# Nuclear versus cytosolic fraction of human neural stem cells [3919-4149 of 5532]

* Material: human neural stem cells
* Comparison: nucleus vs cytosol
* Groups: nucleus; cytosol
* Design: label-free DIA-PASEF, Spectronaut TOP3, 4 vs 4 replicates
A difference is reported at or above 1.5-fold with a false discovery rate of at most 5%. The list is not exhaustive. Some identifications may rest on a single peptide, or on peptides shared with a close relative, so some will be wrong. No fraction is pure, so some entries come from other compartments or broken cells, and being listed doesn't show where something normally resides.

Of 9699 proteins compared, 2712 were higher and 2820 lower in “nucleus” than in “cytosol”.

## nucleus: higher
CCNA2: 2x; SKIDA1: 2x; TMEM47: 2x; MCPH1: 2x; SEC11A: 2x; TMOD3: 2x; CWF19L2: 2x; ROR2: 2x; POLG: 2x; AHI1: 2x; STX4: 2x; TBP: 2x; ABCC11: 2x.
PIAS1: 2x; NUP93: 2x; EWSR1: 2x; LRP5: 2x; NFATC1: 2x; PLXDC2: 2x; RBM10: 2x; SLC43A2: 2x; LACTB: 2x; DOLK: 2x; MPZL1: 2x; TRAF3IP1: 2x; TMTC4: 2x.
CCDC149: 2x; MTRFR: 2x; CNNM3: 2x; NSUN5: 2x; ATP1A3: 2x; MYO5A: 2x; RESF1: 2x; CYB561: 2x; NKAP: 2x; CD320: 2x; DYNLL1: 2x; C1orf52: 2x; NCOR1: 2x.
DIXDC1: 2x; MSH6: 2x; DDX1: 2x; PIGT: 2x; SENP2: 2x; CHCHD1: 2x; TLCD3A: 2x; EBNA1BP2: 2x; CRB2: 2x; TMEM132A: 2x; MFSD10: 2x; ISG20L2: 2x; ERMP1: 2x.
HACD3: 2x; TIMP1: 2x; WEE1: 2x; DTNB: 2x; FAT4: 2x; ZMAT2: 2x; HYAL2: 2x; TATDN2: 2x; SF3B6: 2x; ALG8: 2x; SH3BP4: 2x; ZNF784: 2x; ZC3H10: 2x.
SEC11C: 2x; CDS1: 2x; ATP2B1: 2x; COL4A6: 2x; AKAP8: 2x; BCKDK: 2x; GTF3C2: 2x; TYRO3: 2x; TSPAN18: 2x; STT3B: 2x; ZNF76: 2x; ARHGEF6: 2x; FRMD6: 2x.
ITGB8: 2x; CISD2: 2x; CTNND2: 2x; CDH11: 2x; GNG3: 2x; MLX: 2x; RTCB: 2x; EXT2: 2x; NYNRIN: 2x; S100A14: 1.9x; LAMC1: 1.9x; SCAMP1: 1.9x; THSD4: 1.9x.
LPAR1: 1.9x; TBC1D12: 1.9x; TAF10: 1.9x; HLA-B: 1.9x; AFDN: 1.9x; ZNF70: 1.9x; ABCC5: 1.9x; HINFP: 1.9x; NOP16: 1.9x; S1PR2: 1.9x; SEMA6D: 1.9x; SLC5A3: 1.9x; S1PR3: 1.9x.
SH3BGRL2: 1.9x; DDX10: 1.9x; CMTM4: 1.9x; FZD3: 1.9x; ZBTB22: 1.9x; CTNNA2: 1.9x; SYDE1: 1.9x; COL26A1: 1.9x; ZNF207: 1.9x; TMEM50B: 1.9x; SLC4A7: 1.9x; SLC39A10: 1.9x.

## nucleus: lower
CNOT7: 2.1x; ACTR10: 2.1x; LDOC1: 2.1x; CNST: 2.1x; GPS1: 2x; BAD: 2x; USP4: 2x; STAT2: 2x; ZC2HC1A: 2x; NFS1: 2x; UBE4A: 2x; CP: 2x; REL: 2x; SPAG7: 2x; ARPIN: 2x; N4BP3: 2x; CACYBP: 2x; BAX: 2x; METTL21A: 2x; PSMD8: 2x; PALLD: 2x; SLC25A14: 2x; GAK: 2x.
TSEN15: 2x; IRS1: 2x; NCAPH: 2x; NDUFB2: 2x; CHCHD6: 2x; LSS: 2x; UFC1: 2x; SIK2: 2x; HERC4: 2x; CLPX: 2x; EIF4G3: 2x; COL6A1: 2x; ZCCHC3: 2x; MAD2L1: 2x; PPP2R2A: 2x; CYRIB: 2x; AP5M1: 2x; DIAPH2: 2x; ENOSF1: 2x; STRN4: 2x; PDIK1L: 2x; RPL35: 2x; CCT6A: 2x.
RTEL1: 2x; ZMIZ1: 2x; MAPKAPK2: 2x; RETREG3: 2x; KTI12: 2x; YTHDF1: 2x; VPS33A: 2x; STAT3: 2x; OSGEPL1: 2x; FOCAD: 2x; STAMBP: 2x; MRPS15: 2x; BUB1B: 2x; CYHR1: 2x; NAA15: 2x; UXT: 2x; CHDH: 2x; CTTNBP2NL: 2x; IKBKG: 2x; CNOT8: 2x; BCL10: 2x; HCCS: 2x; FBXO42: 2x.
P4HA1: 2x; FTH1: 2x; PRRC2A: 2x; METTL2B: 2x; PIP4K2C: 2x; MMAA: 2x; OGFOD1: 2x; AKTIP: 2x; NME3: 2x; RPS24: 2x; DNAAF6: 2x; CHEK2: 2x; TRAPPC8: 2x; NES: 2x; AP3D1: 2x; PRMT6: 2x; ATP6V1G1: 2x; WDR44: 2x; ANKRD45: 2x; SNX12: 2x; PDZD8: 2x; ANXA4: 2x; STRIP1: 2x.
RHPN2: 2x; PLD3: 2x; ROBO1: 2x; ERP44: 2x; FRYL: 2x; COMMD7: 2x; RPL37A: 2x; CLINT1: 2x; CAPN7: 2x; TAB3: 2x; COPS7B: 2x; RPS3A: 2x; DYM: 2x; MRPS21: 2x; DMWD: 2x; GIGYF2: 2x; REPS1: 2x; STAM: 2x; APBB1: 2x; RRAGA: 2x; CCDC32: 2x; TUBAL3: 2x; DYNLRB1: 2x.